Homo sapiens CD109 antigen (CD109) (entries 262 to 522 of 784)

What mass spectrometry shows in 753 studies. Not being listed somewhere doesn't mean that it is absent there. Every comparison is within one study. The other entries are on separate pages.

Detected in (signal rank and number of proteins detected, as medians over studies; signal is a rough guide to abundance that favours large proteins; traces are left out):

HGEK-16 gingival keratinocytes  no. 1700 of 3100 (1 study)
Hep3B2.1-7 cells  no. 2500 of 6600 (1 study)
H1975 cells  no. 1700 of 3000 (1 study)
myotubes  no. 1900 of 3700 (2 studies, 1400 to 2300)
cultured cancer cells  no. 2800 of 8300 (1 study)
RPE1 cells  no. 1900 of 3800 (2 studies, 1800 to 2000)
tumor interstitial fluid  no. 1500 of 2200 (1 study)
substantia nigra  no. 2300 of 5200 (1 study)
subcutaneous adipose tissue  no. 2200 of 4800 (2 studies, 2000 to 2300)
cardiac fibroblasts  no. 1800 of 3200 (2 studies, 1100 to 2500)
KARPAS-45 cells  no. 1800 of 3400 (1 study)
transplanted colon organoids  no. 2200 of 4700 (1 study)
SW620 cells  no. 2500 of 6500 (5 studies, 1100 to 4800)
gastric cancer cell lines  no. 2700 of 7500 (1 study)
JHOC-5 cells  no. 2600 of 6900 (2 studies, 2400 to 2900)
OKF6/TERT1 cells  no. 2100 of 4100 (1 study)
LOUCY cells  no. 1900 of 3600 (1 study)
renal proximal tubular epithelial cells  no. 2800 of 7500 (1 study)
SW48 cells  no. 1900 of 3400 (1 study)
peripheral blood mononuclear cells  no. 2600 of 6500 (2 studies, 1500 to 3600)
SF188 cells  no. 1700 of 2800 (1 study)
keratinocytes  no. 2100 of 4200 (4 studies, 2000 to 3200)
HEK293 cells  no. 2800 of 7300 (14 studies, middle half 2200 to 4000)
astrocytes (Homo sapiens with Human immunodeficiency virus 1 with Severe acute respiratory syndrome coronavirus 2)  no. 2400 of 5600 (1 study)
stratum corneum  no. 1900 of 3500 (1 study)
PEO1 cells  no. 2600 of 6300 (1 study)
Huh7 cells  no. 2800 of 7200 (5 studies, 830 to 4900)
astrocytes (Homo sapiens with Severe acute respiratory syndrome coronavirus 2)  no. 2500 of 5600 (1 study)
HLE-B3 cells  no. 2300 of 4600 (1 study)
exocrine pancreas parenchyma  no. 2500 of 5900 (1 study)
A431/CCKBR cells  no. 2000 of 3500 (1 study)
renal proximal tubular epithelial cells (Homo sapiens with BK polyomavirus)  no. 2900 of 7500 (1 study)
olfactory neuroepithelial cells  no. 1800 of 2900 (1 study)
cancer cell lines  no. 2700 of 6600 (1 study)
coronary artery smooth muscle cells  no. 2000 of 3600 (2 studies, 1800 to 2200)
MDA-MB-231 cells  no. 2500 of 5300 (4 studies, 970 to 4700)
coronary artery endothelial cells  no. 2100 of 3900 (2 studies, 950 to 3300)
AC16 cells (Homo sapiens with Severe acute respiratory syndrome coronavirus 2)  no. 2300 of 4400 (1 study)
left ventricle  no. 2600 of 5600 (4 studies, 2500 to 2900)
glioblastoma cells  no. 2800 of 6800 (4 studies, 860 to 4200)
HGEK-16 gingival keratinocytes (Homo sapiens with Aggregatibacter aphrophilus)  no. 2000 of 3300 (1 study)
left ventricle myocardium  no. 1800 of 2800 (1 study)
trophectoderm stem cells  no. 1900 of 3000 (1 study)
CD4+CCR6+ T cells  no. 2400 of 5000 (1 study)
HSC-6 cells  no. 2000 of 3200 (1 study)
Ishikawa cells  no. 2900 of 6800 (1 study)
CD4+ T cells  no. 3100 of 7700 (1 study)
HPDE cells  no. 1800 of 2500 (1 study)
BT-20 cells  no. 3200 of 8100 (1 study)
cartilage chondrocytes  no. 2000 of 3100 (1 study)
tumor pericytes  no. 2700 of 5600 (1 study)
ERα-CALUX cells  no. 2400 of 4700 (1 study)
white matter  no. 2600 of 5200 (2 studies, 2200 to 3000)
iPSC-derived macrophages  no. 2800 of 6100 (2 studies, 1900 to 3700)
ACHN cells  no. 2100 of 3400 (1 study)
A549-ACE2 cells (Homo sapiens with Severe acute respiratory syndrome-related coronavirus)  no. 2700 of 5700 (1 study)
H460 cells  no. 2000 of 3000 (1 study)
brainstem  no. 2300 of 4000 (1 study)
kidney tubulointerstitium  no. 3000 of 6800 (1 study)
valve interstitial cells  no. 3200 of 7600 (1 study)
skeletal muscle fibers  no. 2100 of 3200 (1 study)
MDA-MB-415 cells  no. 2400 of 4000 (1 study)
OVCAR-8 cells  no. 3000 of 6300 (2 studies, 2300 to 3700)
oral squamous cell carcinoma  no. 2600 of 4600 (1 study)
bladder cancer cell lines  no. 2700 of 4900 (1 study)
meninges  no. 2200 of 3100 (1 study)
paraganglioma  no. 2300 of 3500 (1 study)
monocyte-derived macrophages  no. 3000 of 5800 (4 studies, 1200 to 3800)
heart  no. 2500 of 4200 (3 studies, 720 to 2600)
BxPC-3 cells  no. 2300 of 3300 (3 studies, 1500 to 2300)
SW480 cells  no. 3300 of 6900 (5 studies, 2300 to 5500)
colorectal tumor  no. 3900 of 10000 (1 study)
cardiac microtissue  no. 2300 of 3300 (1 study)
EBC-1 cells  no. 2800 of 5000 (2 studies, 1200 to 4400)
U-87 MG cells  no. 3500 of 7900 (2 studies, 1900 to 5100)
T24 cells  no. 3500 of 7700 (2 studies, 3000 to 4000)
adrenal gland  no. 3300 of 6900 (2 studies, 3300 to 3400)
liver  no. 2700 of 4600 (2 studies, 2600 to 2800)
kidney  no. 3000 of 5400 (2 studies, 2900 to 3100)
pancreas  no. 3200 of 6400 (2 studies, 2900 to 3500)
colon mucosa  no. 2800 of 4900 (1 study)
D283 Med cells  no. 4000 of 9600 (1 study)
NCI-H1568 cells  no. 3400 of 7200 (1 study)
tumor  no. 3200 of 6200 (1 study)
urinary bladder  no. 2800 of 4600 (1 study)
K029A cells  no. 3300 of 6600 (1 study)
skull  no. 2700 of 4200 (2 studies, 2200 to 3200)
myocardium  no. 3200 of 6000 (1 study)
intracellular in epithelial cells (Pseudomonas aeruginosa with Homo sapiens)  no. 2700 of 4200 (1 study)
midbrain organoids  no. 3300 of 6300 (1 study)
thyroid gland  no. 2700 of 4000 (1 study)
Ewing sarcoma xenograft tumors (Homo sapiens with Mus musculus)  no. 3200 of 5600 (1 study)
OCI-AML3 cells  no. 2800 of 4300 (1 study)
EGI-1 cells  no. 3300 of 5800 (1 study)
urothelial cells  no. 3900 of 7500 (1 study)
embryonic stem cells  no. 4300 of 9300 (2 studies, 2700 to 6000)
OVCAR-3 cells  no. 4200 of 8700 (2 studies, 3400 to 5000)
iPSC-derived endothelial cells  no. 3700 of 6700 (1 study)
urothelial cells (Homo sapiens with BK polyomavirus)  no. 3900 of 7500 (1 study)
pancreatic neuroendocrine neoplasm  no. 3800 of 7000 (1 study)
N/TERT keratinocytes  no. 3100 of 4700 (1 study)
colorectal cancer organoid cells  no. 3200 of 4700 (2 studies, 2100 to 4300)
ES-2 cells  no. 3200 of 4800 (1 study)
skeletal muscle  no. 3300 of 5100 (1 study)
NIH:OVCAR-3 cells  no. 3300 of 4900 (1 study)
HMC3 cells  no. 4300 of 8200 (1 study)
embryoid bodies  no. 4600 of 9500 (1 study)
QBI-293 cells  no. 4000 of 7000 (1 study)
trophectoderm-like cells  no. 4500 of 8600 (1 study)
peripheral blood leukemia cells  no. 3700 of 5800 (1 study)
PL-21 cells  no. 3700 of 5700 (1 study)
HPNE cells  no. 3400 of 4900 (1 study)
NCI-H660 cells  no. 4800 of 9500 (1 study)
Caco-2 cells (Homo sapiens with Severe acute respiratory syndrome coronavirus 2)  no. 3600 of 5200 (1 study)
bone marrow plasma cells  no. 3800 of 5900 (1 study)
GAMG cells  no. 4200 of 7000 (2 studies, 3900 to 4400)
MDA-MB-231-LM2 cells  no. 3800 of 5600 (1 study)
MEL202 R625G-DEG cells  no. 4500 of 7900 (1 study)
K562 cells  no. 4400 of 7100 (2 studies, 4100 to 4600)
iPSC-derived myoblasts  no. 3900 of 5700 (1 study)
LPS141 cells  no. 4200 of 6600 (1 study)
HAP1 cells  no. 4300 of 6700 (4 studies, 1500 to 5600)
liver metastasis  no. 4400 of 7000 (1 study)
colon goblet cells  no. 4300 of 6800 (1 study)
HepG2 cells  no. 4500 of 7200 (7 studies, 760 to 6200)
MCF7 cells  no. 4700 of 7600 (4 studies, 3200 to 5400)
LP-1 cells  no. 4900 of 8100 (1 study)
induced pluripotent stem cells  no. 5100 of 8800 (2 studies, 4700 to 5500)
HEK293T cells  no. 5200 of 9000 (2 studies, 4900 to 5600)
OV231 cells  no. 4700 of 7200 (1 study)
GSC456 glioblastoma stem cells  no. 4700 of 7000 (1 study)
PSN1 cells  no. 5300 of 8900 (1 study)
SH-SY5Y cells  no. 5200 of 8400 (1 study)
Flp-In T-REx 293 cells  no. 5200 of 8300 (1 study)
mobilized peripheral blood CD34+ cells  no. 5200 of 8300 (1 study)
colon organoids  no. 5000 of 7500 (1 study)
MM.1S cells  no. 5300 of 8300 (1 study)
lymphoma cell lines  no. 5600 of 9100 (1 study)
MD55A3 cells  no. 5300 of 7700 (1 study)
T-REx-293 cells  no. 5800 of 8900 (1 study)
iPSC-derived dopaminergic neurons  no. 5900 of 8800 (1 study)
kidney tubular epithelial cells  no. 6400 of 9200 (1 study)

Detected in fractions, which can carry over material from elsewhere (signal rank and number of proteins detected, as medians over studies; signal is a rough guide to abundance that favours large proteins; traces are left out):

KG-1a cells, SMA-resistant membranes  no. 13 of 2700 (1 study)
KM12L4a cells, culture medium  no. 15 of 2700 (1 study)
PANC-1 cells, cell surface  no. 19 of 1400 (1 study)
MIA PaCa-2 cells, cell surface  no. 21 of 1300 (1 study)
HaCaT cells, cell surface  no. 19 of 1100 (1 study)
HPDE H6c7 cells, culture medium  no. 14 of 510 (1 study)
TOM-1 cells, cell surface  no. 30 of 2300 (1 study)
N/TERT keratinocytes, cell surface  no. 41 of 2800 (1 study)
HFFF-TERT fibroblasts, cell surface  no. 34 of 1900 (2 studies, 17 to 52)
PANC-1 cells, culture medium  no. 38 of 2000 (2 studies, 9 to 68)
MDA-MB-468 cells, culture medium  no. 43 of 2400 (1 study)
NCI-H358 tumoroids, extracellular matrix extract  no. 45 of 2500 (1 study)
pancreatic cancer cell lines, culture medium  no. 54 of 2900 (2 studies, 45 to 62)
pancreatic stellate cells, cell surface  no. 48 of 1800 (1 study)
dermal fibroblasts, extracellular matrix  no. 43 of 1400 (1 study)
H2228 cells, culture medium  no. 44 of 1300 (1 study)
HBEC3-KT cells, culture medium  no. 26 of 460 (1 study)
PC-9 cells, culture medium  no. 14 of 110 (1 study)
pancreatic cancer cell lines, nucleus  no. 73 of 2800 (1 study)
HaCaT cells, culture medium  no. 47 of 1100 (3 studies, 25 to 200)
H1975 cells, culture medium  no. 43 of 920 (2 studies, 21 to 65)
colorectal cancer cell lines, culture medium  no. 91 of 4100 (1 study)
lung cancer cell lines, culture medium  no. 92 of 4100 (1 study)
PANC-1 cells, extracellular vesicles  no. 78 of 2500 (1 study)
J82 cells, extracellular matrix  no. 33 of 430 (1 study)
HF-TERT fibroblasts, cell surface (Homo sapiens with human cytomegalovirus)  no. 68 of 1700 (1 study)
MIA PaCa-2 cells, culture medium  no. 87 of 2500 (3 studies, 8 to 470)
T24 cells, extracellular matrix  no. 57 of 880 (1 study)
pancreatic cancer cell lines, cell surface  no. 120 of 3600 (1 study)
HCT116 cells, membranes  no. 120 of 3800 (1 study)
cancer-associated fibroblasts, culture medium  no. 120 of 4100 (1 study)
HCC4011 cells, culture medium  no. 60 of 850 (1 study)
RPE-1 cells, cell-derived extracellular matrix  no. 76 of 1200 (1 study)
OVCAR-8 cells, cell surface  no. 84 of 1300 (1 study)
HNSCC cell lines, culture medium  no. 130 of 3000 (1 study)
H1703 cells, culture medium  no. 77 of 1100 (1 study)
A549 cells, early endosomes (Homo sapiens with Influenza A virus)  no. 220 of 7400 (1 study)
REH cells, cell surface  no. 120 of 2300 (1 study)
LN-229 cells, culture medium  no. 37 of 200 (1 study)
RPMI 8226 cells, cell surface  no. 150 of 2900 (2 studies, 100 to 190)
HEK293 cells, culture medium  no. 98 of 1300 (1 study)
HCC4006 cells, culture medium  no. 81 of 850 (1 study)
A431 cells, culture medium  no. 96 of 1100 (1 study)
fibroblasts, culture medium  no. 94 of 970 (2 studies, 71 to 120)
BxPC-3 cells, culture medium  no. 150 of 2600 (1 study)
WI-26 fibroblasts, culture medium  no. 140 of 2000 (1 study)
plasma cells, cell surface  no. 180 of 3500 (1 study)
THP-1 cells, cell surface  no. 76 of 540 (1 study)
A549 cells, late endosomes (Homo sapiens with Influenza A virus)  no. 280 of 7200 (1 study)
dermal fibroblasts, culture medium  no. 130 of 1500 (2 studies, 88 to 170)
HCT116 cells, culture medium  no. 170 of 2400 (2 studies, 77 to 260)
MCF10A cells, extracellular vesicles  no. 85 of 620 (3 studies, 49 to 93)
A549 cells, culture medium  no. 180 of 2900 (2 studies, 110 to 250)
adipose-derived stem cells, culture medium  no. 91 of 700 (1 study)
MHCC97L cells, culture medium  no. 110 of 1100 (1 study)
NALM-6 cells, SMA-resistant membranes  no. 85 of 580 (1 study)
skin, amyloid fibril extract  no. 160 of 1900 (1 study)
glioma cells, extracellular vesicles  no. 120 of 980 (1 study)
pancreatic ductal adenocarcinoma cells, secretome  no. 220 of 3100 (1 study)
YTS-1 cells, extracellular vesicles  no. 81 of 410 (1 study)
fibroblasts, organelles  no. 330 of 6700 (1 study)
carotid atherosclerotic plaque, extracellular vesicles  no. 130 of 1100 (1 study)
trophectoderm stem cells, cell surface  no. 130 of 1000 (1 study)
glioblastoma cells, culture medium  no. 200 of 2300 (2 studies, 130 to 270)
fibroblasts, mitochondria  no. 200 of 2300 (1 study)
adipose-derived mesenchymal stromal cells, culture medium  no. 120 of 860 (3 studies, 100 to 320)
fibroblasts, organelles (Homo sapiens with Murine respirovirus)  no. 360 of 6700 (1 study)
articular cartilage explants, culture medium  no. 95 of 460 (1 study)
HS-5 cells, culture medium  no. 200 of 1900 (1 study)
nasal epithelial cells, mucus  no. 290 of 4000 (1 study)
H3255 cells, culture medium  no. 140 of 840 (1 study)
endothelial cells, extracellular vesicles  no. 170 of 1100 (1 study)
dental pulp stem cells, culture medium  no. 240 of 2300 (1 study)
HUVEC, extracellular vesicles (Homo sapiens with Zika virus)  no. 130 of 660 (1 study)
aortic valve, extracellular vesicles  no. 160 of 900 (1 study)
bone marrow mesenchymal stromal cells, culture medium  no. 230 of 1900 (1 study)
colorectal cancer organoids, culture medium  no. 320 of 3700 (1 study)
bronchial epithelial cells, mucus  no. 340 of 4000 (1 study)
mesenchymal stem cells, culture medium  no. 170 of 950 (1 study)
MOLM-14 cells, extracellular vesicles  no. 300 of 2800 (1 study)
LAPC-4 cells, extracellular vesicles  no. 430 of 5600 (1 study)
mesenchymal stromal cells, extracellular vesicles  no. 280 of 2200 (1 study)
keratinocytes, culture medium  no. 250 of 1600 (1 study)
adipocytes, culture medium  no. 250 of 1600 (1 study)
HBEC34-KT cells, culture medium  no. 240 of 1400 (1 study)
aorta, heparin cation exchange peak  no. 280 of 1900 (1 study)
SK-MEL-147 cells, extracellular vesicles  no. 140 of 500 (1 study)
PNT2 cells, membranes  no. 360 of 3000 (1 study)
RKO cells, culture medium  no. 310 of 2200 (1 study)
stem cells from human exfoliated deciduous teeth, culture medium  no. 310 of 2100 (1 study)
16HBE14o- cells, extracellular vesicles  no. 200 of 830 (1 study)
ASC52telo cells, extracellular vesicles  no. 420 of 3700 (1 study)
MCF-7 cells, extracellular vesicles  no. 310 of 2000 (1 study)
aorta, whole extract  no. 310 of 2000 (1 study)
Ewing sarcoma xenograft tumors, plasma membrane (Homo sapiens with Mus musculus)  no. 300 of 1800 (1 study)
myotubes, culture medium  no. 360 of 2500 (1 study)
fibroblasts, mitochondria-enriched membranes  no. 400 of 3100 (1 study)
PC-3 cells, extracellular vesicles  no. 230 of 1000 (1 study)
breast fibroblasts, extracellular vesicles  no. 320 of 1900 (1 study)
blood plasma, depleted of abundant proteins  no. 240 of 1100 (5 studies, 120 to 300)
B-ALL cell lines, cell surface  no. 210 of 750 (1 study)
LoVo cells, culture medium  no. 350 of 2100 (1 study)
LN-308 cells, culture medium  no. 250 of 1100 (1 study)
brain microvascular endothelial cells, extracellular vesicles (Homo sapiens with Escherichia coli)  no. 280 of 1200 (1 study)
amniotic fluid, extracellular vesicles  no. 470 of 3400 (3 studies, 430 to 520)
PC-3 cells, membranes  no. 550 of 4600 (1 study)
cardiac progenitor cells, extracellular vesicles  no. 300 of 1300 (1 study)
aorta, anion exchange early peak  no. 300 of 1200 (1 study)
LoVo cells, extracellular vesicles  no. 390 of 2000 (1 study)
glioblastoma cells, mitochondria-associated membranes  no. 770 of 7500 (1 study)
NCI-H358 cells in decellularized lung scaffold, extracellular matrix extract (Homo sapiens with Rattus norvegicus)  no. 490 of 3000 (1 study)
aorta, anion exchange late peak  no. 310 of 1200 (1 study)
amniotic fluid, depleted of abundant proteins (Homo sapiens with Human cytomegalovirus)  no. 280 of 960 (1 study)
MDA-MB-231 cells, extracellular vesicles  no. 360 of 1500 (2 studies, 130 to 580)
SW480 cells, culture medium  no. 580 of 3700 (2 studies, 460 to 690)
brain microvascular endothelial cells, extracellular vesicles  no. 380 of 1500 (2 studies, 320 to 440)
umbilical vein endothelial cells, mitochondria  no. 520 of 2900 (1 study)
fibroblasts, nucleus  no. 790 of 6600 (1 study)
Expi293F cells, extracellular vesicles  no. 530 of 2900 (1 study)